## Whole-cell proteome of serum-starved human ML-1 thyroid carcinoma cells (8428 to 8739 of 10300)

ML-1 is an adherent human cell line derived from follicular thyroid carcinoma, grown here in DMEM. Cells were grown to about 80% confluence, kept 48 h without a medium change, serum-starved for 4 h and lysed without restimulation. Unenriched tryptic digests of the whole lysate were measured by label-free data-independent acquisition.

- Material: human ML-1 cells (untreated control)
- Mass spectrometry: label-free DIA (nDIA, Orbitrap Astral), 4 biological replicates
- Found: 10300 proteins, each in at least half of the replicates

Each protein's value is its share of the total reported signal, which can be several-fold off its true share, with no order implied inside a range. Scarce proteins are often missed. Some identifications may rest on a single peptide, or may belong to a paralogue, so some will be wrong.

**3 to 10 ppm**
- AASDH
- ACAP3
- ACOT11
- ACOT4
- ACTN3
- ADAMTS15
- AEBP2
- ALDH1L1
- ANKRD49
- ANKS3
- APOL1
- ARHGAP31
- ARHGAP32
- ARSK
- ASNSD1
- ASPHD2
- ASTE1
- B3GALNT1
- BAZ2B
- C16orf89
- CAMKMT
- CARD6
- CARMIL2
- CBX2
- CCDC28A
- CCDC66
- CD68
- CD74
- CDCA2
- CDK19
- CDNF
- CEACAM1
- CENPK
- CENPP
- CEP112
- CEP128
- CEP95
- CERS1
- CFLAR
- CHST3
- CINP
- CLK2
- CRACDL
- CRIM1
- CSF1
- CTTNBP2
- CXCL12
- CYP2S1
- DALRD3
- DAPK2
- DBP
- DCAF10
- DCAF8L2
- DCLK1
- DGCR6L
- DGKQ
- DIS3L
- DMTN
- DNAJC14
- DRAM2
- DSC2
- DZANK1
- ECHDC2
- EFEMP2
- EFNB1
- EFNB3
- EMILIN2
- ENPP5
- ENTR1
- EXTL3
- FAHD2B
- FAM200C
- FAM3A
- FAN1
- FASTK
- FBH1
- FBXO5
- FES
- FIRRM
- FKTN
- FSTL1
- FUT11
- FZR1
- GAB1
- GALNT11
- GATA2
- GFRA1
- GINM1
- GLT8D2
- GPATCH2L
- GPBP1L1
- GPR183
- GRAMD1B
- GRB10
- GSDMB
- GUCY1A2
- GYG2
- HHIPL2
- HLA-DRB1
- HOXB7
- HOXC10
- HOXC8
- ID3
- IKZF2
- ILRUN
- IYD
- JAG1
- JOSD1
- KANSL2
- KAT6A
- KAT6B
- KCNK3
- KCNN4
- KCTD18
- KCTD21
- KIAA0513
- KIAA1549
- KLF13
- KLF16
- KLHL21
- KLHL25
- KYNU
- LGR4
- LIN7B
- LIPG
- MAP9
- MAPK6
- MECOM
- MEGF9
- MEIS2
- MGAT4A
- MTERF2
- MUC12
- MYC
- NAPEPLD
- NCR3LG1
- NFIL3
- NID2
- NPTX2
- NPTXR
- NR1H2
- OBSCN
- OCLN
- OIP5
- OLFM2
- PAQR5
- PAQR7
- PCDHB5
- PEMT
- PGAP6
- PGGHG
- PHETA1
- PHF12
- PIAS3
- PIGH
- PIGM
- PIGN
- PIGW
- PKNOX2
- PLEKHJ1
- PLXDC2
- PLXNB1
- POC1B
- POMT2
- PPP1R3B
- PPP2R3A
- PRDM16
- PROSER3
- PRR5L
- PWWP3A
- RAD52
- RAD54L2
- RASA4
- RASL11A
- RASSF3
- RBL1
- RGCC
- RGL3
- RMI1
- RNF10
- RNF11
- RNF13
- RNF169
- RNF187
- RNF34
- RNPEPL1
- RPGRIP1L
- RSAD2
- RTN4RL2
- S1PR2
- SAMD8
- SCAI
- SEMA3B
- SERAC1
- SESTD1
- SFR1
- SH3PXD2A
- SIX4
- SLC22A5
- SLC25A14
- SLC25A36
- SLC25A37
- SLC27A6
- SLC41A1
- SLC49A4
- SLC4A8
- SLC9A7
- SMIM11
- SMIM26
- SMYD4
- SNRNP48
- SOCS6
- SOX8
- SP4
- SPATA2
- SPICE1
- SPRED1
- SPRYD3
- SREBF1
- SRGAP3
- SSC5D
- ST6GALNAC4
- STRADA
- STRIP2
- STX1B
- STYX
- SUCO
- SYT1
- SYTL4
- TAB3
- TCP11L2
- TEPSIN
- TFAP2A
- TFAP4
- TFPI
- TINAGL1
- TMEM131L
- TMEM254
- TMEM26
- TMEM35B
- TMEM98
- TNFSF9
- TNK1
- TRAPPC14
- TRAPPC6A
- TRDMT1
- TREM1
- TRIM9
- TRO
- TTBK1
- TTC14
- TXNRD3
- UBOX5
- UNC119
- USP38
- USP53
- USP54
- USP9Y
- WDFY2
- WDR83OS
- WNK3
- WSB2
- YIPF2
- ZBTB17
- ZC3H3
- ZDHHC7
- ZDHHC8
- ZFP64
- ZMYM6
- ZNF140
- ZNF516
- ZNF526
- ZNF580
- ZNF646
- ZNF655
- ZNF672
- ZNF791
- ZNF8

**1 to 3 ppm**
- ADGRA3
- ANKRD46
- ANTKMT
- AOC1
- APEX2
- ARHGAP45
- ASB7
- B3GNT9
- BRCA1
- BRMS1
- CCND3
- CEP89
- DYRK2
- FBXW2
- FBXW5
- GALNT12
- GAS8
- HACD1
- IPMK
- KBTBD11
- KCTD1
- MANEA
- MED21
- NHS
- PER2
- PLEKHB2
- SDHAF1
- SH3BP5
- SHE
- SMIM10L1
- TCEANC2
- TPK1
- USP37
- UVSSA